== Proteome changes in human OVCAR8 ovarian cancer cells after 48 h of the UCHL1 inhibitor LDN-57444 ==

LDN-57444 is a small-molecule inhibitor of ubiquitin C-terminal hydrolase L1 (UCHL1), a deubiquitinating enzyme best known from neurons that is also expressed in several cancers. OVCAR8 cells, a high-grade serous ovarian cancer line considered moderately chemoresistant, were exposed to 10 µM LDN-57444 or to DMSO vehicle for 48 hours and whole-cell proteomes were compared.

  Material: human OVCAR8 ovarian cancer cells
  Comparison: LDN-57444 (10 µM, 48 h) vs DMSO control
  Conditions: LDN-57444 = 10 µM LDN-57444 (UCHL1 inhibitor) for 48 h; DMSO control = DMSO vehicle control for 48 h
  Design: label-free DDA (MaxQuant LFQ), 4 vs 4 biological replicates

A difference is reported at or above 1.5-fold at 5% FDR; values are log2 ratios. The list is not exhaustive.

Of 2065 proteins compared, 12 were higher and 4 lower in “LDN-57444” than in “DMSO control”.

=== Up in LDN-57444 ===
gene_name	name	log2_ratio	consistent_replicates
PSAT1	Phosphoserine aminotransferase	+1.4	4/4
SLC3A2	Amino acid transporter heavy chain SLC3A2	+1.0	4/4
PCK2	Phosphoenolpyruvate carboxykinase [GTP], mitochondrial	+0.9	4/4
TFPI2	Tissue factor pathway inhibitor 2	+0.8	4/4
CCN1	CCN family member 1	+0.8	4/4
ARHGEF2	Rho guanine nucleotide exchange factor 2	+0.8	4/4
PHGDH	D-3-phosphoglycerate dehydrogenase	+0.7	4/4
EPHA2	Ephrin type-A receptor 2	+0.6	4/4
SQSTM1	Sequestosome-1	+0.6	4/4
SERPINE1	Plasminogen activator inhibitor 1	+0.6	4/4

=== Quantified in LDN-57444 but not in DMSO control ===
gene_name	description	replicates_detected
ASNS	Asparagine synthetase [glutamine-hydrolyzing]	4/4
PSPH	Phosphoserine phosphatase	4/4

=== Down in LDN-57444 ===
gene	description	log2_ratio	consistent_replicates
MCTS1	Malignant T-cell-amplified sequence 1	-1.5	3/3
FN1	Fibronectin	-0.7	4/4
ZFAND5	AN1-type zinc finger protein 5	-0.6	4/4

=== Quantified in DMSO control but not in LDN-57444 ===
gene_name	name	replicates_detected
CEP55	Centrosomal protein of 55 kDa	4/4

Most of the proteins that rise are targets of the amino-acid starvation response driven by the transcription factor ATF4. They include the three enzymes of serine synthesis, PHGDH, PSAT1 and PSPH, along with asparagine synthetase, the transporter subunit SLC3A2 and mitochondrial PCK2. The centrosomal and cytokinesis protein CEP55 was not detected in treated cells, and LDN-57444 is not entirely selective for UCHL1, so some effects may be off-target.